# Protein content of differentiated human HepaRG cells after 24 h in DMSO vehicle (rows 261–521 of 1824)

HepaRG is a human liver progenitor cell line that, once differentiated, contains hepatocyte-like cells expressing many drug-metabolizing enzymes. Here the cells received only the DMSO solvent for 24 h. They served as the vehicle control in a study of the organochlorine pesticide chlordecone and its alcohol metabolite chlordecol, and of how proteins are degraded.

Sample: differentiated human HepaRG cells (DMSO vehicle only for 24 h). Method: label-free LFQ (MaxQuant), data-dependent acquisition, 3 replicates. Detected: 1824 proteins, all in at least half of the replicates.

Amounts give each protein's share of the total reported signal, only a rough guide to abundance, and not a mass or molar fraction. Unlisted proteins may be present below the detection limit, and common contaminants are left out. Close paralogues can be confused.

| gene name | abundance (%) |
| --- | --- |
| YWHAG | 0.078 |
| RPL18A | 0.078 |
| POR | 0.078 |
| AOX1 | 0.078 |
| RPL8 | 0.078 |
| UBA1 | 0.077 |
| RPL4 | 0.077 |
| B2M | 0.077 |
| TBCA | 0.077 |
| TXNRD1 | 0.077 |
| TPT1 | 0.076 |
| RPL24 | 0.076 |
| VCP | 0.076 |
| RPS11 | 0.076 |
| TMED10 | 0.076 |
| FKBP5 | 0.075 |
| RPL17 | 0.075 |
| CMBL | 0.075 |
| PLK3 | 0.074 |
| RPL28 | 0.074 |
| ESD | 0.074 |
| ATP5PF | 0.073 |
| TTN | 0.073 |
| CES2 | 0.073 |
| PSMA5 | 0.073 |
| SET/SETSIP | 0.073 |
| IVD | 0.072 |
| NNMT | 0.071 |
| EIF3I | 0.071 |
| RPLP2 | 0.071 |
| RPL13A | 0.071 |
| YWHAQ | 0.069 |
| KHK | 0.069 |
| GLO1 | 0.069 |
| PDHB | 0.069 |
| FAH | 0.069 |
| ATP5IF1 | 0.069 |
| HYOU1 | 0.069 |
| RPL18 | 0.068 |
| ALDH1B1 | 0.068 |
| ACOT1 | 0.068 |
| C11orf54 | 0.068 |
| RPL31 | 0.068 |
| RPL3 | 0.067 |
| C1QBP | 0.067 |
| HINT2 | 0.067 |
| RPS23 | 0.066 |
| IDI1 | 0.066 |
| GPT | 0.066 |
| PNPO | 0.066 |
| GSR | 0.066 |
| RPS2 | 0.065 |
| RPL14 | 0.065 |
| SRSF3 | 0.065 |
| ABAT | 0.065 |
| RPL35A | 0.065 |
| SDHB | 0.065 |
| RPS17 | 0.064 |
| RPL10 | 0.064 |
| S100A11 | 0.064 |
| ACLY | 0.063 |
| RPL21 | 0.062 |
| GAMT | 0.062 |
| COX7C | 0.062 |
| APRT | 0.062 |
| CYB5R3 | 0.062 |
| UQCRC2 | 0.062 |
| PSMA1 | 0.062 |
| HNRNPA1 | 0.061 |
| RPN1 | 0.061 |
| RPS5 | 0.061 |
| PCCA | 0.061 |
| SQOR | 0.061 |
| ADH4 | 0.061 |
| CCT2 | 0.061 |
| PSME2 | 0.06 |
| RPS16 | 0.06 |
| GAA | 0.06 |
| FAU | 0.059 |
| ASL | 0.059 |
| PHB2 | 0.059 |
| AHCY | 0.059 |
| TXNDC17 | 0.058 |
| RPL7A | 0.058 |
| GLUL | 0.058 |
| PCCB | 0.058 |
| CNN3 | 0.058 |
| SLC25A4 | 0.058 |
| RPL23 | 0.058 |
| PGM1 | 0.058 |
| RPS3 | 0.058 |
| LRRC59 | 0.057 |
| SULT2A1 | 0.057 |
| SERBP1 | 0.057 |
| IMMT | 0.056 |
| RPS14 | 0.056 |
| MCCC2 | 0.056 |
| SUCLG1 | 0.056 |
| DSTN | 0.056 |
| AKR7A2 | 0.056 |
| SEC22B | 0.056 |
| NNT | 0.056 |
| RPL34 | 0.056 |
| XRCC5 | 0.056 |
| QDPR | 0.055 |
| SERPINB1 | 0.055 |
| FLNB | 0.055 |
| PEX11B | 0.055 |
| UQCRH | 0.055 |
| RPS15 | 0.054 |
| GAGE13/GAGE2D/GAGE2A/… | 0.054 |
| TXNDC5 | 0.054 |
| SND1 | 0.054 |
| RPL35 | 0.054 |
| RPL15 | 0.053 |
| TUBA1C | 0.053 |
| TMT1A | 0.053 |
| GNAI2 | 0.053 |
| PTMS | 0.053 |
| CMPK1 | 0.052 |
| CYP3A5 | 0.052 |
| PAICS | 0.052 |
| CRYZ | 0.052 |
| DNPH1 | 0.052 |
| WDR1 | 0.052 |
| COX7A2 | 0.052 |
| ANXA4 | 0.052 |
| PSME1 | 0.052 |
| MCCC1 | 0.052 |
| SAA1 | 0.052 |
| RPS28 | 0.051 |
| RPL9 | 0.051 |
| BTF3 | 0.051 |
| PTGES3 | 0.051 |
| CAP1 | 0.051 |
| CCT6A | 0.051 |
| DNAH5 | 0.051 |
| HLA-A | 0.05 |
| CCT5 | 0.05 |
| RPS15A | 0.05 |
| EHD1 | 0.05 |
| H1-4/H1-2/H1-3/… | 0.05 |
| OGDH | 0.05 |
| AK4 | 0.05 |
| ALAD | 0.05 |
| PC | 0.05 |
| LMNA | 0.049 |
| S100A9 | 0.049 |
| CLYBL | 0.049 |
| RPS10 | 0.049 |
| EIF1/EIF1B | 0.049 |
| DDAH1 | 0.048 |
| SSBP1 | 0.048 |
| TKFC | 0.048 |
| RPS9 | 0.048 |
| CTSZ | 0.048 |
| IDH3A | 0.048 |
| UGT2B15 | 0.047 |
| RPS24 | 0.047 |
| TPM3 | 0.047 |
| CCT3 | 0.047 |
| ATP5MG | 0.047 |
| SRP14 | 0.047 |
| RPS13 | 0.047 |
| CISD1 | 0.047 |
| SEC13 | 0.047 |
| CS | 0.046 |
| UGT1A7 | 0.046 |
| RPL32 | 0.046 |
| RPL36 | 0.046 |
| HGD | 0.046 |
| BAAT | 0.045 |
| HMGB1 | 0.045 |
| PSMA6 | 0.045 |
| PCBD1 | 0.045 |
| BCKDHA | 0.045 |
| MTPN | 0.045 |
| CKAP4 | 0.045 |
| MTHFD1 | 0.045 |
| EPHX2 | 0.045 |
| ACSS2 | 0.045 |
| TCP1 | 0.044 |
| RPS25 | 0.044 |
| TIMM8A | 0.044 |
| PCBP2/PCBP3 | 0.044 |
| PAFAH1B2 | 0.044 |
| PEPD | 0.044 |
| CNDP2 | 0.044 |
| ACO1 | 0.043 |
| AASS | 0.043 |
| ATP1A1 | 0.043 |
| ACOT13 | 0.043 |
| TECR | 0.043 |
| STOM | 0.043 |
| LAP3 | 0.043 |
| HMGCL | 0.043 |
| PSMA7 | 0.042 |
| LMAN1 | 0.042 |
| UGP2 | 0.042 |
| NDUFA4 | 0.042 |
| NANS | 0.042 |
| HIGD1A | 0.042 |
| PSMA4 | 0.042 |
| RPL19 | 0.042 |
| HIBCH | 0.042 |
| CLTC | 0.041 |
| PDLIM5 | 0.041 |
| EHD2 | 0.041 |
| CPT2 | 0.041 |
| HSPA6/HSPA7 | 0.041 |
| CTSA | 0.041 |
| CCT4 | 0.041 |
| UGT1A9/UGT1A8 | 0.041 |
| CCT8 | 0.041 |
| PSMA2 | 0.041 |
| CLIC1 | 0.041 |
| DHRS4 | 0.04 |
| ARG1 | 0.04 |
| CAPZB | 0.04 |
| SLC25A1 | 0.04 |
| SLC25A13 | 0.039 |
| PSMB1 | 0.039 |
| SPR | 0.039 |
| ANPEP | 0.039 |
| BDH2 | 0.039 |
| EIF4H | 0.039 |
| RPLP0/RPLP0P6 | 0.039 |
| ACTN1 | 0.039 |
| DDOST | 0.039 |
| RCN1 | 0.039 |
| TACO1 | 0.039 |
| PLEC | 0.039 |
| GPD1 | 0.039 |
| FUS | 0.039 |
| PSMD2 | 0.038 |
| GNB1 | 0.038 |
| FTL | 0.038 |
| ITGB1 | 0.038 |
| CD59 | 0.038 |
| RACK1 | 0.038 |
| GSTZ1 | 0.038 |
| HNRNPD | 0.038 |
| GLYAT | 0.038 |
| ALDH3A1 | 0.038 |
| AK1 | 0.038 |
| MPST | 0.038 |
| ECI2 | 0.037 |
| SCCPDH | 0.037 |
| HTATIP2 | 0.037 |
| CCT7 | 0.037 |
| ETFDH | 0.037 |
| ISOC2 | 0.037 |
| ATP2A2 | 0.037 |
| RDX | 0.037 |
| ADK | 0.037 |
| GNB2 | 0.037 |
| HDGF | 0.036 |
| RPL36AL/RPL36A | 0.036 |
| MMUT | 0.036 |
| FDXR | 0.036 |
| ANP32B | 0.036 |